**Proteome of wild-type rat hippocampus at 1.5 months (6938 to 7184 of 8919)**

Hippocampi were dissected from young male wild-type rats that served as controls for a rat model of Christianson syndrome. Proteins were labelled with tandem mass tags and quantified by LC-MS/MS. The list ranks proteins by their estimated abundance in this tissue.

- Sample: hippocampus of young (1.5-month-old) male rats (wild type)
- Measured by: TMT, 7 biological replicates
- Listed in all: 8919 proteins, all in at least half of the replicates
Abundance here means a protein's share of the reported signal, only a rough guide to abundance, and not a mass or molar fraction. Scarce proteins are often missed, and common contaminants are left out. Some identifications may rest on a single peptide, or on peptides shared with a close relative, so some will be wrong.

Inactive ubiquitin thioesterase OTULINL (Otulinl) [Q3B7D8]: 4.1 ppm; Mthfs [Q5M9F6]: 4.1 ppm; Tbc1d20 [Q6AXR1]: 4.1 ppm; Transcription factor SOX-10 (Sox10) [O55170]: 4.1 ppm; alpha-1,2-Mannosidase (Man1a2) [D3ZR49]: 4.1 ppm; TELO2-interacting protein 1 homolog (Tti1) [D3Z854]: 4.1 ppm; Ribonuclease H2 subunit A (Rnaseh2a) [Q5U209]: 4.1 ppm; LOC103692976 [A0A0G2JXM2]: 4.1 ppm; Tmem231 [F1LP52]: 4.1 ppm; Nuclear receptor binding SET domain protein 1 (Nsd1) [D4AA06]: 4.1 ppm; RNA polymerase III subunit D (Polr3d) [Q4FZS9]: 4.1 ppm; Beta-Ala-His dipeptidase (Cndp1) [Q66HG3]: 4.1 ppm; Spred3 [A0A0G2K3F4]: 4.1 ppm; Hydroxylysine kinase (Hykk) [D3ZUX1]: 4.1 ppm; Dysbindin (Dtnbp1) [Q5M834]: 4.1 ppm; Transcriptional coactivator YAP1 (Yap1) [Q2EJA0]: 4.1 ppm; Pterin-4-alpha-carbinolamine dehydratase (Pcbd1) [P61459]: 4.1 ppm; Ankycorbin (Rai14) [Q5U312]: 4.1 ppm; Docking protein 6 (Dok6) [F1M038]: 4.1 ppm; Cyclin-K (Ccnk) [A1L1L5]: 4.1 ppm; alpha-1,2-Mannosidase (Man1a1) [A0A0G2JW29]: 4.1 ppm; PNN interacting serine and arginine rich protein (Pnisr) [F1MAQ8]: 4 ppm; Trpc5 [F1M176]: 4 ppm; Formin homology 2 domain containing 1 (Fhod1) [A0A0G2JZ38]: 4 ppm; Testis-specific gene 10 protein (Tsga10) [Q9Z220]: 4 ppm; AFG3 (ATPase family gene 3)-like 1 (Afg3l1) [D3ZZ20]: 4 ppm; Upregulator of cell proliferation (Urgcp) [F1M5F4]: 4 ppm; Collagen type XXIV alpha 1 chain (Col24a1) [F1M748]: 4 ppm.
AN1-type zinc finger protein 5 (Zfand5) [B5DF11]: 4 ppm; Ankyrin repeat domain 47 (Predicted) (Kank3) [B2RYN8]: 4 ppm; Differentially expressed in FDCP 8 homolog (Def8) [Q4V8I4]: 4 ppm; ESF1 homolog (Esf1) [Q76MT4]: 4 ppm; Divergent protein kinase domain 2A (Dipk2a) [A0A0G2K1M5]: 4 ppm; RGD1560394 [D3ZT05]: 4 ppm; Ubiquitin conjugating enzyme E2 Q2 (Ube2q2) [D4A1G2]: 4 ppm; TRIO and F-actin binding protein (Triobp) [A0A0G2K1P8]: 4 ppm; Dedicator of cytokinesis 6 (Dock6) [A0A0G2KAH4]: 4 ppm; Necdin, MAGE family member (Ndn) [G3V7A4]: 4 ppm; Tubulin polyglutamylase complex subunit 2 (Tpgs2) [Q6AXS8]: 4 ppm; Deoxyhypusine synthase (Dhps) [Q6AY53]: 4 ppm; Transmembrane protein 266 (Tmem266) [D3ZYW8]: 4 ppm; DNA-directed RNA polymerase subunit beta (Polr3b) [D3ZV30]: 4 ppm; Structural maintenance of chromosomes protein (Smc1b) [D3ZE73]: 4 ppm; Synaptic vesicular amine transporter (Slc18a2) [Q01827]: 4 ppm; N-acetylglucosamine-1-phosphotransferase subunits alpha/beta (Gnptab) [D3ZKE0]: 4 ppm; Bromodomain-containing protein 9 (Brd9) [D4ACF5]: 4 ppm; RNA-binding protein NOB1 (Nob1) [Q6VEU1]: 4 ppm; Ubiquitin carboxyl-terminal hydrolase 48 (Usp48) [F1M9B3]: 4 ppm; Potassium channel subfamily K member 1 (Kcnk1) [Q9Z2T2]: 4 ppm; Lsm11 [B0BNI4]: 3.9 ppm; Male-specific lethal 1 homolog (Msl1) [D3ZBD0]: 3.9 ppm; Kctd13 [Q7TQ24]: 3.9 ppm; WASH complex subunit 2C (Washc2c) [F1LPG9]: 3.9 ppm; SWI/SNF related, matrix associated, actin dependent regulator of chromatin, subfamily a, member 1 (Smarca1) [D3ZIE5]: 3.9 ppm; Peroxisomal membrane protein PMP34 (Slc25a17) [B2GUY8]: 3.9 ppm; Pde6g [A0A0G2K704]: 3.9 ppm.
Zinc finger and BTB domain-containing protein 7A (Zbtb7a) [G3V8P6]: 3.9 ppm; Neutral ceramidase (Asah2) [Q91XT9]: 3.9 ppm; Single-stranded DNA-binding protein 3 (Ssbp3) [Q9R050]: 3.9 ppm; Periodic tryptophan protein 2 homolog (Pwp2) [D3ZV54]: 3.9 ppm; High affinity copper uptake protein 1 (Slc31a1) [Q9JK41]: 3.9 ppm; Chromatin modification-related protein MEAF6 (Meaf6) [B0BNB4]: 3.9 ppm; Musculoskeletal embryonic nuclear protein 1 (Mustn1) [Q80XX4]: 3.9 ppm; non-specific serine/threonine protein kinase (Lats1) [F1M2K4]: 3.9 ppm; Probable helicase with zinc finger domain (Helz) [D4ADZ6]: 3.9 ppm; Leucine-rich repeats and transmembrane domains 2 (Lrtm2) [D3ZPP7]: 3.9 ppm; Arrestin domain-containing protein 1 (Arrdc1) [B0BNL6]: 3.9 ppm; peptidyl-tRNA hydrolase (Ptrhd1) [D3ZBG6]: 3.9 ppm; Zinc fingers and homeoboxes protein 2 (Zhx2) [Q80VX4]: 3.9 ppm; LDL receptor related protein 8 (Lrp8) [D3ZE75]: 3.9 ppm; Integrin beta-3 (Itgb3) [Q8R2H2]: 3.9 ppm; Tox4 [Q66HT2]: 3.9 ppm; Akr1b8 [G3V786]: 3.9 ppm; Abcb7 [A0A0G2KAC7]: 3.9 ppm; small monomeric GTPase (Rac2) [Q5U1Y2]: 3.9 ppm; AP-5 complex subunit beta-1 (Ap5b1) [D3ZVB0]: 3.8 ppm; FUN14 domain-containing protein 1 (Fundc1) [Q5BJS4]: 3.8 ppm; ubiquitinyl hydrolase 1 (Usp38) [D3Z8K5]: 3.8 ppm; Neuron-specific vesicular protein calcyon (Caly) [P58821]: 3.8 ppm; von Willebrand factor A domain containing 5B2 (Vwa5b2) [D4A7U5]: 3.8 ppm; Cnot8 [Q5U2U9]: 3.8 ppm; Metastasis-associated protein MTA1 (Mta1) [Q62599]: 3.8 ppm; Heart development protein with EGF-like domains 1 (Heg1) [F1M9I4]: 3.8 ppm; Activin receptor type-2A (Acvr2a) [P38444]: 3.8 ppm.
Hypoxia inducible factor 1 subunit alpha inhibitor (Hif1an) [B0BNG5]: 3.8 ppm; Leukocyte receptor cluster member 8 (Leng8) [A0A0G2K0W4]: 3.8 ppm; non-specific serine/threonine protein kinase (Nek1) [D3ZB99]: 3.8 ppm; Rap1 GTPase-GDP dissociation stimulator 1 (Rap1gds1) [F1M7Y3]: 3.8 ppm; E3 ubiquitin-protein ligase TRIM37 (Trim37) [A0A0G2KA84]: 3.8 ppm; Protein ERGIC-53 (Lman1) [Q62902]: 3.8 ppm; HECT and RLD domain containing E3 ubiquitin protein ligase 3 (Herc3) [D3ZPP6]: 3.8 ppm; Palmitoyltransferase ZDHHC23 (Zdhhc23) [Q76IC6]: 3.8 ppm; Delta(24)-sterol reductase (Dhcr24) [Q5BQE6]: 3.8 ppm; Biotinidase (Btd) [A0A140TAI2]: 3.8 ppm; Mrto4 [F1LTU4]: 3.8 ppm; Solute carrier organic anion transporter family member 1A4 (Slco1a4) [O35913]: 3.8 ppm; Serine/threonine-protein kinase Nek6 (Nek6) [P59895]: 3.8 ppm; RAN binding protein 17 (Ranbp17) [D3ZYN8]: 3.8 ppm; N(alpha)-acetyltransferase 16, NatA auxiliary subunit (Naa16) [M0RC73]: 3.8 ppm; Glycerol-3-phosphate acyltransferase 3 (Mrps18c) [D4A4V1]: 3.8 ppm; Histone-lysine N-methyltransferase SETD2 (Setd2) [A0A0G2KB10]: 3.8 ppm; Mediator of RNA polymerase II transcription subunit 15 (Med15) [G3V684]: 3.8 ppm; Olfactory receptor (Or2t48b) [D3ZCW9]: 3.8 ppm; Transmembrane protein 179 (Tmem179) [E9PU04]: 3.8 ppm; Similar to human chromosome 2 open reading frame 74 (C14h2orf74) [D3ZLU7]: 3.8 ppm; Cytoplasmic dynein 2 light intermediate chain 1 (Dync2li1) [Q6AY43]: 3.8 ppm; NADH dehydrogenase (ubiquinone) complex I, assembly factor 6 (Ndufaf6) [A0A0H2UI06]: 3.8 ppm; Transmembrane protein 200A (Tmem200a) [D3Z9K1]: 3.8 ppm; Probable G-protein coupled receptor 34 (Gpr34) [Q6XCE7]: 3.8 ppm; Cullin-7 (Cul7) [D3ZEF4]: 3.7 ppm; AT-rich interactive domain-containing protein 2 (Arid2) [D3ZJU0]: 3.7 ppm; Bone morphogenetic protein 3 (Bmp3) [G3V903]: 3.7 ppm.
Nucleus accumbens-associated protein 2 (Nacc2) [Q562B4]: 3.7 ppm; RNA-binding protein 42 (Rbm42) [Q6AXT7]: 3.7 ppm; Follistatin-like 4 (Fstl4) [D3ZJ81]: 3.7 ppm; Nuclear receptor subfamily 2, group F, member 1 (Nr2f1) [F2Z3S9]: 3.7 ppm; Ube2q2l [D4ADP2]: 3.7 ppm; DNA-directed RNA polymerase (Polrmt) [D3ZYB6]: 3.7 ppm; Zona pellucida sperm-binding protein 4 (Zp4) [F1LP51]: 3.7 ppm; Serine protease HTR4 (Htra4) [D3ZKF5]: 3.7 ppm; Sorting nexin-24 (Snx24) [Q5U2S5]: 3.7 ppm; NF-kappa-B inhibitor-interacting Ras-like protein 2 (Nkiras2) [D3ZCK2]: 3.7 ppm; GA binding protein transcription factor subunit alpha (Gabpa) [D4ACQ9]: 3.7 ppm; Retinoic acid receptor responder protein 2 (Rarres2) [Q5BK77]: 3.7 ppm; BAI1-associated protein 3 (Baiap3) [F1LVS1]: 3.7 ppm; Putative glutathione-specific gamma-glutamylcyclotransferase 2 (Chac2) [Q641Z5]: 3.7 ppm; Polyadenylate-binding protein-interacting protein 2 (Paip2) [Q6AXZ0]: 3.7 ppm; RGD1560854 [F1M597]: 3.7 ppm; Glutathione S-transferase theta-1 (Gstt1) [Q01579]: 3.7 ppm; Slc22a5 protein (Slc22a5) [B2GUV4]: 3.7 ppm; RNA methyltransferase (Mepce) [G3V656]: 3.7 ppm; Casein kinase I isoform alpha (Csnk1a1) [P97633]: 3.7 ppm; Pleckstrin homology domain-containing family O member 1 (Plekho1) [Q5BJM5]: 3.7 ppm; UBA-like domain-containing protein 1 (Ubald1) [Q6AXN0]: 3.7 ppm; HEAT repeat containing 5A (Heatr5a) [F1LSK5]: 3.7 ppm; Mitochondrial transcription termination factor 1 (Mterf1) [G3V6Z9]: 3.7 ppm; Centrosome and spindle pole associated protein 1 (Cspp1) [F1LPI1]: 3.7 ppm; Wolf-Hirschhorn syndrome candidate 2 (Human) (Nelfa) [Q5U2N1]: 3.7 ppm; Protein LTV1 homolog (Ltv1) [Q68FR7]: 3.7 ppm; Ifi35 [Q5M849]: 3.7 ppm.
Neuropilin and tolloid-like protein 2 (Neto2) [C6K2K4]: 3.7 ppm; Thiamine pyrophosphokinase (Tpk1) [B5DEJ6]: 3.7 ppm; WW domain containing adaptor with coiled-coil (Wac) [F1LW69]: 3.7 ppm; Membrane associated guanylate kinase, WW and PDZ domain containing 1 (Magi1) [M0R8T1]: 3.7 ppm; Ndufa1 [G3V9S6]: 3.7 ppm; Tetraspanin (Tspan3) [Q66H06]: 3.7 ppm; E3 ubiquitin-protein ligase ZNRF2 (Znrf2) [M0RBD9]: 3.7 ppm; Ppp1r3e [F1LRU5]: 3.7 ppm; Solute carrier family 17, member 4 (Slc17a4) [A0A0G2JXU5]: 3.7 ppm; Afadin- and alpha-actinin-binding protein (Ssx2ip) [Q8CGZ2]: 3.7 ppm; Protein-L-isoaspartate (D-aspartate) O-methyltransferase domain containing 2 (Pcmtd2) [D3ZY20]: 3.7 ppm; Reticulon-4 receptor-like 1 (Rtn4rl1) [Q80WD0]: 3.7 ppm; Nocturnin (Noct) [Q9ET55]: 3.7 ppm; Ras and Rab interactor 1 (Rin1) [P97680]: 3.6 ppm; MFSD2 lysolipid transporter A, lysophospholipid (Mfsd2a) [B1WBW6]: 3.6 ppm; Metallophosphoesterase 1 (Mppe1) [B1WC86]: 3.6 ppm; Hermansky-Pudlak syndrome 5 protein homolog (Saa4) [Q7TMC3]: 3.6 ppm; Echinoderm microtubule-associated protein-like 3 (Eml3) [D4A4R1]: 3.6 ppm; Cadherin-4 (Cdh4) [Q63149]: 3.6 ppm; FYVE, RhoGEF and PH domain containing 2 (Fgd2) [D3Z9I3]: 3.6 ppm; Apolipoprotein C-II (Apoc2) [G3V8D4]: 3.6 ppm; Lipoprotein lipase (Lpl) [Q06000]: 3.6 ppm; mitogen-activated protein kinase kinase kinase (Map3k2) [F1M9D0]: 3.6 ppm; U6 snRNA-associated Sm-like protein LSm3 (Lsm3) [D4A7U6]: 3.6 ppm; Procollagen-lysine,2-oxoglutarate 5-dioxygenase 1 (Plod1) [D3ZQ74]: 3.6 ppm; FAST kinase domain-containing protein 3, mitochondrial (Fastkd3) [Q68FN9]: 3.6 ppm; Ribosomal protein S6 kinase (Rps6ka4) [D3ZSB7]: 3.6 ppm; Pre-mRNA-splicing factor ISY1 homolog (Isy1) [Q6AYB3]: 3.6 ppm.
Nicotinamide riboside kinase 1 (Nmrk1) [Q6AY91]: 3.6 ppm; TANK-binding kinase 1-binding protein 1 (Tbkbp1) [Q6DG50]: 3.6 ppm; Gastrin-releasing peptide (Grp) [P24393]: 3.6 ppm; Protein kintoun (Dnaaf2) [Q5FVL7]: 3.6 ppm; Periplakin (Ppl) [D4A5T8]: 3.6 ppm; non-specific serine/threonine protein kinase (Nuak1) [D3ZQN8]: 3.6 ppm; Eif4e3 [B5DF58]: 3.6 ppm; Pleckstrin homology and RhoGEF domain containing G3 (Plekhg3) [D3ZA21]: 3.6 ppm; SR-related CTD-associated factor 11 (Scaf11) [D4ABH1]: 3.6 ppm; E3 ubiquitin-protein ligase ZFP91 (Zfp91) [F1MAJ8]: 3.6 ppm; Selenoi [A0A0G2JUD4]: 3.6 ppm; Met [A0A0G2JY19]: 3.6 ppm; Mediator of RNA polymerase II transcription subunit 22 (Med22) [A0JPN6]: 3.6 ppm; Rho GTPase activating protein 45 (Arhgap45) [D4AAI2]: 3.6 ppm; Large ribosomal subunit protein bL32m (Mrpl32) [D4AEG6]: 3.6 ppm; Claudin-12 (Cldn12) [D4A8Y0]: 3.6 ppm; U3 small nucleolar RNA-interacting protein 2 (Rrp9) [B0BND5]: 3.6 ppm; DNA-directed RNA polymerase subunit (Polr1a) [G3V7B7]: 3.6 ppm; Cilia and flagella associated protein 251 (Cfap251) [F1LWI8]: 3.6 ppm; EGF domain-specific O-linked N-acetylglucosamine transferase (Eogt) [Q5NDL0]: 3.6 ppm; Dehydrogenase/reductase SDR family member 6 (Bdh2) [D4A1J4]: 3.6 ppm; DNA-directed RNA polymerase III subunit RPC3 (Polr3c) [Q5XIL3]: 3.5 ppm; Ly6/PLAUR domain-containing protein 1 (Lypd1) [Q66H42]: 3.5 ppm; Cornichon family member 4 (Cnih4) [D3ZTY0]: 3.5 ppm; Tetraspanin (Tspan33) [D3Z967]: 3.5 ppm; Parn [A0A0G2K6N8]: 3.5 ppm; Nibrin (Nbn) [Q9JIL9]: 3.5 ppm; Splicing factor, suppressor of white-apricot homolog (Sfswap) [A0A0G2JZ87]: 3.5 ppm.
ATP-dependent RNA helicase (Ddx31) [G3V9V8]: 3.5 ppm; DNA primase (Prim1) [F1LNK6]: 3.5 ppm; Rieske domain-containing protein (Rfesd) [D3ZF58]: 3.5 ppm; Secretagogin (Scgn) [Q6R556]: 3.5 ppm; LOC100174910 [G3V7R5]: 3.5 ppm; Potassium-transporting ATPase alpha chain 1 (Atp4a) [P09626]: 3.5 ppm; Progesterone immunomodulatory binding factor 1 (Pibf1) [D3ZU21]: 3.5 ppm; Protein unc-93 homolog B1 (Unc93b1) [D3ZDJ4]: 3.5 ppm; Membrane associated guanylate kinase, WW and PDZ domain containing 2 (Magi2) [D3ZY03]: 3.5 ppm; Ankyrin repeat domain-containing protein 13C (Ankrd13c) [D3ZMJ4]: 3.5 ppm; Zinc finger protein 512B (Zfp512b) [D3ZJ29]: 3.5 ppm; Alpha-1,3-glucosyltransferase (Alg8) [E9PT91]: 3.5 ppm; 2-aminomuconic semialdehyde dehydrogenase (Aldh8a1) [D3ZXY4]: 3.5 ppm; A-kinase anchoring protein 9 (Akap9) [F1LPB4]: 3.5 ppm; Thrombospondin type 1 domain containing 1 (Thsd1) [D3ZW62]: 3.5 ppm; Clusterin-associated protein 1 (Cluap1) [Q6AYJ5]: 3.5 ppm; MAPK interacting serine/threonine kinase 1 (Mknk1) [A0A0G2K3K7]: 3.5 ppm; FERM domain containing 5 (Frmd5) [F1LT14]: 3.5 ppm; General transcription and DNA repair factor IIH subunit TFB5 (Gtf2h5) [D3ZEI7]: 3.5 ppm; N-acetyltaurine hydrolase (Pter) [Q63530]: 3.5 ppm; Ttc30b [A0A0H2UHX9]: 3.5 ppm; Ras-related protein Rab-43 (Rab43) [Q53B90]: 3.5 ppm; Survival motor neuron protein (Smn1) [O35876]: 3.5 ppm; Reticulophagy regulator 1 (Retreg1) [Q5FVM3]: 3.5 ppm; LOC102555377 [D4A025]: 3.5 ppm; Pleckstrin homology-like domain, family A, member 1 (Phlda1) [F1LNT5]: 3.5 ppm; Ubiquitin carboxyl-terminal hydrolase (Usp33) [F1LPJ7]: 3.5 ppm; Guanine nucleotide-binding protein subunit gamma (Gng14) [D3ZVY9]: 3.5 ppm.
RNA binding motif, single stranded interacting protein 2 (Rbms2) [Q4QR81]: 3.5 ppm; Caspase recruitment domain family, member 10 (Card10) [D4A425]: 3.5 ppm; Crystallin beta-gamma domain containing 3 (Crybg3) [F1M8T4]: 3.5 ppm; Parp9 protein (Parp9) [A1A5Q1]: 3.5 ppm; Lrch1 protein (Lrch1) [B2GV98]: 3.5 ppm; USP6 N-terminal-like protein (Usp6nl) [D3ZL57]: 3.5 ppm; Pre-mRNA-splicing factor SYF2 (Syf2) [Q4QRB2]: 3.5 ppm; Leucine-rich repeats and immunoglobulin-like domains 1 (Lrig1) [M0RB60]: 3.5 ppm; Tudor domain containing 1 (Tdrd1) [D4A3N0]: 3.4 ppm; Pro-epidermal growth factor (Egf) [A0A1W2Q6M4]: 3.4 ppm; Rho GTPase-activating protein 17 (Arhgap17) [D4AAV4]: 3.4 ppm; Growth/differentiation factor 11 (Gdf11) [Q9Z217]: 3.4 ppm; Cdc42 effector protein 2 (Cdc42ep2) [Q5PQP4]: 3.4 ppm; RIPOR family member 3 (Ripor3) [D3ZX40]: 3.4 ppm; Pre-mRNA-splicing factor 18 (Prpf18) [A0A0G2K7J2]: 3.4 ppm; Glycogen phosphorylase, liver form (Pygl) [P09811]: 3.4 ppm; Endosome-associated-trafficking regulator 1 (Entr1) [F1LMK3]: 3.4 ppm; Frizzled-2 (Fzd2) [G3V954]: 3.4 ppm; Olfactory receptor (Or7a41) [D4AD59]: 3.4 ppm; Ephrin A3 (Efna3) [A0A0G2JV56]: 3.4 ppm; Guanine nucleotide-binding protein subunit alpha-15 (Gna15) [O88302]: 3.4 ppm; SOSS complex subunit C (Inip) [D3Z914]: 3.4 ppm; LIM domain-containing protein 1 (Limd1) [B5DEH0]: 3.4 ppm.